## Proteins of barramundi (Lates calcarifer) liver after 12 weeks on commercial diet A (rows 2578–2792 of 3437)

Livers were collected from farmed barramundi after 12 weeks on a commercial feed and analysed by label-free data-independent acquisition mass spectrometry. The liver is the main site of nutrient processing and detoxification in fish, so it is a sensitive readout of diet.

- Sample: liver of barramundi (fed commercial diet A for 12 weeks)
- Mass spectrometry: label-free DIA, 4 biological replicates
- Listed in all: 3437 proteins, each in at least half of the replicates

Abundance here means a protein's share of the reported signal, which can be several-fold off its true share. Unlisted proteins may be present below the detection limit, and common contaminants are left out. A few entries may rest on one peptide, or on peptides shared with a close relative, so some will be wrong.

2578. PPP5C, Serine/threonine-protein phosphatase (EC 3.1.3.16)	18 ppm
2579. MINDY1, Ubiquitin carboxyl-terminal hydrolase (EC 3.4.19.12)	18 ppm
2580. PELO, Protein pelota homolog	17 ppm
2581. AHCYL1, Adenosylhomocysteinase-like 1 (S-adenosylhomocysteine hydrolase-like protein 1 isoform X1)	17 ppm
2582. A0A4W6BTH5, Protein transport protein sec16	17 ppm
2583. LOC108880357, Protein AMBP-like	17 ppm
2584. MAPK1, Mitogen-activated protein kinase (EC 2.7.11.24)	17 ppm
2585. HDDC3, Guanosine-3',5'-bis(diphosphate) 3'-pyrophosphohydrolase MESH1	17 ppm
2586. MAP1LC3A, Microtubule-associated protein 1 light chain 3 alpha	17 ppm
2587. ABCG5, ATP-binding cassette sub-family G member 5 (Sterolin-1)	17 ppm
2588. WASHC4, WASH complex subunit 4	17 ppm
2589. DIAPH1, Diaphanous related formin 1	17 ppm
2590. SLC19A1, Reduced folate transporter (Solute carrier family 19 member 1)	17 ppm
2591. cnpy2, Canopy FGF signaling regulator 2 (Protein canopy homolog 2)	17 ppm
2592. ppil3, Peptidyl-prolyl cis-trans isomerase (PPIase) (EC 5.2.1.8)	17 ppm
2593. PDCD6, Programmed cell death protein 6	17 ppm
2594. LSM3, U6 snRNA-associated Sm-like protein LSm3	17 ppm
2595. ITGA4, Integrin alpha 4	17 ppm
2596. zgc:110339, C-factor isoform X1 (Zgc:110339)	17 ppm
2597. A0A4W6FQU1, Outer mitochondrial transmembrane helix translocase	17 ppm
2598. A0A4W6CFC6, Peroxiredoxin-like 2A (Peroxiredoxin-like 2 activated in M-CSF stimulated monocytes) (Redox-regulatory protein FAM213A)	17 ppm
2599. CTSK, Cathepsin K	17 ppm
2600. TPM4, Tropomyosin 4a	17 ppm
2601. LOC108890260, Ferritin	17 ppm
2602. AP1S1, AP complex subunit sigma	17 ppm
2603. ATE1, Arginyl-tRNA--protein transferase 1 (Arginyltransferase 1) (R-transferase 1) (EC 2.3.2.8) (Arginine-tRNA--protein transferase 1)	17 ppm
2604. bloc1s3, Biogenesis of lysosome-related organelles complex 1 subunit 3 (BLOC-1 subunit 3)	17 ppm
2605. A0A4W6GA05, Transcobalamin II	17 ppm
2606. TPH1, tryptophan 5-monooxygenase (EC 1.14.16.4)	17 ppm
2607. LOC108875314, Ras-related protein Rab-14 (EC 3.6.5.2)	17 ppm
2608. A0A4W6G013, Serpin B6	17 ppm
2609. EPS8, EGFR pathway substrate 8a, signaling adaptor	17 ppm
2610. HMOX2, heme oxygenase (biliverdin-producing) (EC 1.14.14.18)	17 ppm
2611. A0A4W6DLR4, Ig-like domain-containing protein	17 ppm
2612. SAMM50, Sorting and assembly machinery component 50 homolog B (Sorting and assembly machinery component 50 homolog, like)	17 ppm
2613. A0A4W6FED4, Bcl-2-like protein 13	17 ppm
2614. CMPK2, UMP-CMP kinase 2, mitochondrial (EC 2.7.4.14) (Nucleoside-diphosphate kinase)	17 ppm
2615. NDUFB7, NADH dehydrogenase [ubiquinone] 1 beta subcomplex subunit 7 (Complex I-B18) (NADH-ubiquinone oxidoreductase B18 subunit)	17 ppm
2616. A0A4W6CFZ8, Protein phosphatase 1, regulatory subunit 13 like	17 ppm
2617. PDXDC1, Pyridoxal-dependent decarboxylase domain-containing protein 1	17 ppm
2618. PICALM, Phosphatidylinositol-binding clathrin assembly protein	17 ppm
2619. COL6A3, Collagen type VI alpha 3 chain	17 ppm
2620. AKR1B1, aldose reductase (EC 1.1.1.21) (Aldehyde reductase)	17 ppm
2621. PSMG3, Proteasome (prosome, macropain) assembly chaperone 3 (Proteasome assembly chaperone 3)	17 ppm
2622. PPP2R5E, Serine/threonine protein phosphatase 2A regulatory subunit	17 ppm
2623. rps6kb1b, Ribosomal protein S6 kinase (EC 2.7.11.1)	17 ppm
2624. A0A4W6EHQ9, hexokinase (EC 2.7.1.1)	17 ppm
2625. ANO6, Anoctamin	17 ppm
2626. TMTC3, Protein O-mannosyl-transferase TMTC3	16 ppm
2627. LOC108884547, Aly/REF export factor (THO complex subunit 4)	16 ppm
2628. DDC, Aromatic-L-amino-acid decarboxylase (EC 4.1.1.28) (DOPA decarboxylase)	16 ppm
2629. A0A4W6E624, NADH dehydrogenase [ubiquinone] 1 beta subcomplex subunit 11, mitochondrial (Complex I-ESSS) (NADH-ubiquinone oxidoreductase ESSS subunit)	16 ppm
2630. LOC108901709, Uncharacterized protein LOC108901709 isoform X6	16 ppm
2631. A0A4W6GA69, PALM2 and AKAP2 fusion	16 ppm
2632. PLEKHA1, Pleckstrin homology domain containing, family A (phosphoinositide binding specific) member 1a	16 ppm
2633. LRRC47, Leucine rich repeat containing 47 (Leucine-rich repeat-containing protein 47)	16 ppm
2634. AP3D1, AP-3 complex subunit delta-1 (AP-3 complex subunit delta) (Adaptor-related protein complex 3 subunit delta-1) (Delta-adaptin)	16 ppm
2635. MST1, Macrophage stimulating 1	16 ppm
2636. EML4, EMAP like 4 (Echinoderm microtubule-associated protein-like 4 isoform X1)	16 ppm
2637. NDUFB10, NADH dehydrogenase [ubiquinone] 1 beta subcomplex subunit 10 (Complex I-PDSW) (NADH-ubiquinone oxidoreductase PDSW subunit)	16 ppm
2638. PLEKHA6, Pleckstrin homology domain containing A6	16 ppm
2639. CASP6, Caspase-6 (EC 3.4.22.59)	16 ppm
2640. LOC108878379, Paxillin isoform X2	16 ppm
2641. ISCU, Iron-sulfur cluster assembly enzyme b (Iron-sulfur cluster assembly scaffold protein IscU)	16 ppm
2642. RPS6KA1, Ribosomal protein S6 kinase (EC 2.7.11.1)	16 ppm
2643. TRAPPC12, Trafficking protein particle complex subunit 12 (Tetratricopeptide repeat protein 15)	16 ppm
2644. A0A4W6C4Y3, Uncharacterized protein	16 ppm
2645. SPCS1, Signal peptidase complex subunit 1 (Microsomal signal peptidase 12 kDa subunit)	16 ppm
2646. XPO7, Exportin 7	16 ppm
2647. rhogd, Rho-related GTP-binding protein RhoG	16 ppm
2648. pglyrp2, N-acetylmuramoyl-L-alanine amidase (Peptidoglycan recognition protein 2)	16 ppm
2649. TTYH3, Protein tweety homolog	16 ppm
2650. MYBBP1A, MYB binding protein (P160) 1a (Myb-binding protein 1A-like protein)	16 ppm
2651. SERPINH1, Serpin H1 (Collagen-binding protein)	16 ppm
2652. LRRC1, Leucine rich repeat containing 1	16 ppm
2653. TP53RK, non-specific serine/threonine protein kinase (EC 2.7.11.1) (Nori-2) (TP53-regulating kinase) (p53-related protein kinase)	16 ppm
2654. RAE1, Rae1 protein homolog (mRNA-associated protein mrnp 41)	16 ppm
2655. PHKB, Phosphorylase b kinase regulatory subunit	16 ppm
2656. FBN3, Fibrillin-1	16 ppm
2657. PANK4, 4'-phosphopantetheine phosphatase (Inactive pantothenic acid kinase 4)	16 ppm
2658. EXOC2, Exocyst complex component 2	16 ppm
2659. znf576.2, Zinc finger protein 576.2	16 ppm
2660. FBN1, Fibrillin-1	16 ppm
2661. A0A4W6FAS2, Inter-alpha-trypsin inhibitor heavy chain 3	16 ppm
2662. LOC108880245, Direct IAP-binding protein with low pI	16 ppm
2663. PPP6C, Serine/threonine-protein phosphatase (EC 3.1.3.16)	16 ppm
2664. LOC108877193, Prothrombin (EC 3.4.21.5) (Coagulation factor II)	16 ppm
2665. UTP11, U3 small nucleolar RNA-associated protein 11 (U3 snoRNA-associated protein 11)	16 ppm
2666. ERLEC1, Endoplasmic reticulum lectin	16 ppm
2667. NME3, Nucleoside diphosphate kinase (EC 2.7.4.6)	16 ppm
2668. AGO3, Argonaute RISC catalytic component 3	16 ppm
2669. A0A4W6CVG9, Utrophin	16 ppm
2670. PHOSPHO1, Phosphoethanolamine/phosphocholine phosphatase 1	16 ppm
2671. CLPP, ATP-dependent Clp protease proteolytic subunit (EC 3.4.21.92)	16 ppm
2672. MTMR6, Myotubularin-related protein 6	16 ppm
2673. elavl1a, ELAV-like protein	15 ppm
2674. RCN2, Reticulocalbin-2	15 ppm
2675. SFPQ, Splicing factor proline/glutamine-rich (Splicing factor, proline- and glutamine-rich isoform X3)	15 ppm
2676. LCMT1, Leucine carboxyl methyltransferase 1 (EC 2.1.1.233)	15 ppm
2677. gclm, Glutamate--cysteine ligase regulatory subunit	15 ppm
2678. LOC108890252, Complement C1q-like protein 2	15 ppm
2679. PPT1, Palmitoyl-protein thioesterase 1 (EC 3.1.2.22) (Palmitoyl-protein hydrolase 1)	15 ppm
2680. SF3B2, Splicing factor 3B subunit 2 (Splicing factor 3b, subunit 2)	15 ppm
2681. MEST, Mesoderm specific transcript (Mesoderm-specific transcript homolog protein)	15 ppm
2682. A0A4W6EDF0, Isoaspartyl peptidase/L-asparaginase	15 ppm
2683. higd2a, HIG1 domain family member 2A, mitochondrial	15 ppm
2684. LOC108889279, Deoxyribonuclease	15 ppm
2685. A0A4W6G8R4, Uncharacterized protein	15 ppm
2686. olah, oleoyl-[acyl-carrier-protein] hydrolase (EC 3.1.2.14)	15 ppm
2687. U2AF1, U2 small nuclear RNA auxiliary factor 1	15 ppm
2688. IRF6, Interferon regulatory factor 6	15 ppm
2689. YKT6, Synaptobrevin homolog YKT6 (YKT6 v-SNARE homolog (S. cerevisiae))	15 ppm
2690. PDPK1, 3-phosphoinositide-dependent protein kinase 1 (EC 2.7.11.1)	15 ppm
2691. TRABD, TraB domain containing	15 ppm
2692. REPS1, RALBP1 associated Eps domain containing 1 (RalBP1-associated Eps domain-containing protein 1 isoform X1)	15 ppm
2693. LOC108884621, COP9 signalosome complex subunit 8	15 ppm
2694. CAPRIN1, Cell cycle associated protein 1a	15 ppm
2695. kctd12b, BTB/POZ domain-containing protein KCTD12b (Potassium channel tetramerisation domain containing 12b)	15 ppm
2696. MRPS34, 28S ribosomal protein S34, mitochondrial (Mitochondrial ribosomal protein S34)	15 ppm
2697. LOC108895900, Acyl-CoA thioesterase 15 (Peroxisomal succinyl-coenzyme A thioesterase isoform X1)	15 ppm
2698. PPFIBP1, PPFIA binding protein 1a	15 ppm
2699. A0A4W6BMH7, Ig-like domain-containing protein	15 ppm
2700. NID1, Nidogen 1a	15 ppm
2701. LOC108873292, Actin-related protein 2	15 ppm
2702. EEF2K, Eukaryotic elongation factor 2 kinase (EC 2.7.11.20)	15 ppm
2703. LOC108874143, C1q domain-containing protein	15 ppm
2704. CAPN11, Calpain 1, (mu/I) large subunit a	15 ppm
2705. LOC108901469, non-specific serine/threonine protein kinase (EC 2.7.11.1)	15 ppm
2706. ACAD11, Acyl-CoA dehydrogenase family member 11	15 ppm
2707. A0A4W6G6B3, VWFA domain-containing protein	15 ppm
2708. RGR, RPE-retinal G protein-coupled receptor	15 ppm
2709. dlg1b, Disks large homolog 1	15 ppm
2710. shbg, Sex hormone-binding globulin	15 ppm
2711. MPDU1, Mannose-P-dolichol utilization defect 1 protein homolog	15 ppm
2712. LOC108903070, Prostaglandin reductase 1	15 ppm
2713. TOMM22, Mitochondrial import receptor subunit TOM22 homolog (Translocase of outer membrane 22 kDa subunit homolog)	15 ppm
2714. SNRPB2, Small nuclear ribonucleoprotein polypeptide B2	15 ppm
2715. BCAS3, BCAS3 microtubule associated cell migration factor	14 ppm
2716. ILF2, Interleukin enhancer binding factor 2	14 ppm
2717. A0A4W6FEI1, Protein-L-isoaspartate O-methyltransferase (EC 2.1.1.77)	14 ppm
2718. LHPP, Phospholysine phosphohistidine inorganic pyrophosphate phosphatase (EC 3.6.1.1)	14 ppm
2719. TMUB1, Transmembrane and ubiquitin-like domain-containing protein 1	14 ppm
2720. LOC108884283, Heterogeneous nuclear ribonucleoproteins C1/C2 isoform X1	14 ppm
2721. PLCD1, Phosphoinositide phospholipase C (EC 3.1.4.11)	14 ppm
2722. PYM1, PYM homolog 1, exon junction complex associated factor (Partner of Y14 and mago)	14 ppm
2723. APTX, Aprataxin (EC 3.6.1.71) (EC 3.6.1.72) (Forkhead-associated domain histidine triad-like protein)	14 ppm
2724. NOP2, NOP2 nucleolar protein homolog (yeast) (Probable 28S rRNA (Cytosine(4447)-C(5))-methyltransferase)	14 ppm
2725. A0A4W6E942, Sushi domain containing 2	14 ppm
2726. GOLGA5, Golgin subfamily A member 5 (Golgin-84)	14 ppm
2727. DAO, D-amino-acid oxidase (EC 1.4.3.3)	14 ppm
2728. A0A4W6DE24, Mitochondrial peptide methionine sulfoxide reductase (EC 1.8.4.11) (Peptide-methionine (S)-S-oxide reductase) (Protein-methionine-S-oxide reductase)	14 ppm
2729. ENDOG, Endonuclease (EC 3.1.30.-)	14 ppm
2730. MRPL11, Large ribosomal subunit protein uL11 (39S ribosomal protein L11, mitochondrial) (60S ribosomal protein L12) (Large ribosomal subunit protein uL11m)	14 ppm
2731. SUMF2, Inactive C-alpha-formylglycine-generating enzyme 2 (Sulfatase-modifying factor 2)	14 ppm
2732. MRPS35, 28S ribosomal protein S35, mitochondrial (Mitochondrial ribosomal protein S35)	14 ppm
2733. THADA, tRNA (32-2'-O)-methyltransferase regulator THADA	14 ppm
2734. DDX5, RNA helicase	14 ppm
2735. A0A4W6C1Y0, Ig-like domain-containing protein	14 ppm
2736. A0A4W6ECK6, Small ArfGAP2	14 ppm
2737. A0A4W6DBF9, Ependymin	14 ppm
2738. HP1BP3, Heterochromatin protein 1-binding protein 3	14 ppm
2739. HACD2, Very-long-chain (3R)-3-hydroxyacyl-CoA dehydratase (EC 4.2.1.134)	14 ppm
2740. A0A4W6ESK0, Ig-like domain-containing protein	14 ppm
2741. DNAJC22, DnaJ homolog subfamily C member 22	14 ppm
2742. A0A4W6BTN2, NADP-dependent oxidoreductase domain-containing protein	14 ppm
2743. A0A4W6EE57, Coagulation factor IX (EC 3.4.21.22) (Christmas factor)	14 ppm
2744. f5, ferroxidase (EC 1.16.3.1)	14 ppm
2745. A0A4W6CC43, non-specific serine/threonine protein kinase (EC 2.7.11.1)	14 ppm
2746. EHD4, EH domain-containing protein 4 (EH-domain containing 4)	14 ppm
2747. palm1b, Paralemmin-1 (Paralemmin)	14 ppm
2748. CYRIB, CYFIP-related Rac1 interactor B (Family with sequence similarity 49 member Bb)	14 ppm
2749. SCAMP1, Secretory carrier-associated membrane protein (Secretory carrier membrane protein)	14 ppm
2750. NMT2, Glycylpeptide N-tetradecanoyltransferase (EC 2.3.1.97)	14 ppm
2751. A0A4W6EB36, Ig-like domain-containing protein	14 ppm
2752. A0A4W6G058, C-type lectin domain-containing protein	14 ppm
2753. LSM12, LSM12 homolog b (Protein LSM12 homolog A)	14 ppm
2754. TOR1A, Torsin	14 ppm
2755. ASMTL, Acetylserotonin O-methyltransferase-like (Probable bifunctional dTTP/UTP pyrophosphatase/methyltransferase protein isoform X1)	14 ppm
2756. TMX3, protein disulfide-isomerase (EC 5.3.4.1)	14 ppm
2757. MPC2, Mitochondrial pyruvate carrier	14 ppm
2758. LOC108874902, Eukaryotic translation initiation factor 5A (eIF-5A)	14 ppm
2759. si:ch211-255i20.3, Si:ch211-255i20.3 (Transmembrane emp24 domain-containing protein 11)	14 ppm
2760. VDAC3, Non-selective voltage-gated ion channel VDAC3	14 ppm
2761. A0A4W6D4S6, Interferon-induced GTP-binding protein Mx (Interferon-inducible Mx protein)	14 ppm
2762. A0A4W6ENE2, Septin	13 ppm
2763. A0A4W6CDY3, Large ribosomal subunit protein bL9m (39S ribosomal protein L9, mitochondrial)	13 ppm
2764. LOC108880501, Metalloendopeptidase (EC 3.4.24.-)	13 ppm
2765. YIPF6, Protein YIPF	13 ppm
2766. RNMT, mRNA cap guanine-N(7) methyltransferase (EC 2.1.1.56) (mRNA (guanine-N(7))-methyltransferase) (mRNA cap methyltransferase)	13 ppm
2767. FOXK1, Forkhead box K1	13 ppm
2768. A0A4W6CFH0, Ig-like domain-containing protein	13 ppm
2769. lg7_2h7orf57, Si:dkey-276j7.1	13 ppm
2770. glsb, glutaminase (EC 3.5.1.2)	13 ppm
2771. A0A4W6BL37, Serine/threonine-protein phosphatase CPPED1 (EC 3.1.3.16) (Calcineurin-like phosphoesterase domain-containing protein 1)	13 ppm
2772. MCEE, Methylmalonyl-CoA epimerase, mitochondrial (EC 5.1.99.1) (DL-methylmalonyl-CoA racemase)	13 ppm
2773. LOC108884996, Nuclear factor 7, brain isoform X4	13 ppm
2774. SRP14, Signal recognition particle 14 kDa protein (SRP14)	13 ppm
2775. A0A4W6C2R9, Coiled-coil-helix-coiled-coil-helix domain containing 3a	13 ppm
2776. UBL7, Ubiquitin-like protein 7	13 ppm
2777. zgc:103759, U8 snoRNA-decapping enzyme	13 ppm
2778. TM9SF2, Transmembrane 9 superfamily member	13 ppm
2779. ORMDL1, ORM1-like protein	13 ppm
2780. PPID, Peptidyl-prolyl cis-trans isomerase D (EC 5.2.1.8) (40 kDa peptidyl-prolyl cis-trans isomerase) (Cyclophilin-40) (Rotamase D)	13 ppm
2781. NDUFA8, NADH dehydrogenase [ubiquinone] 1 alpha subcomplex subunit 8	13 ppm
2782. COL6A1, Collagen, type VI, alpha 1	13 ppm
2783. A0A4W6BQA5, Ribosomal L1 domain-containing protein 1	13 ppm
2784. GAR1, H/ACA ribonucleoprotein complex subunit	13 ppm
2785. WASHC3, WASH complex subunit 3 (Coiled-coil domain-containing protein 53)	13 ppm
2786. FAM3C, FAM3 metabolism regulating signaling molecule C (Protein FAM3C)	13 ppm
2787. C11orf96, Chromosome 11 open reading frame 96	13 ppm
2788. fam210b, Family with sequence similarity 210 member B (Protein FAM210B, mitochondrial)	13 ppm
2789. mrps31, Small ribosomal subunit protein mS31 (28S ribosomal protein S31, mitochondrial)	13 ppm
2790. HEXD, beta-N-acetylhexosaminidase	13 ppm
2791. mtus1a, Microtubule associated tumor suppressor 1a	13 ppm
2792. A0A4W6G5X9, Ig-like domain-containing protein	13 ppm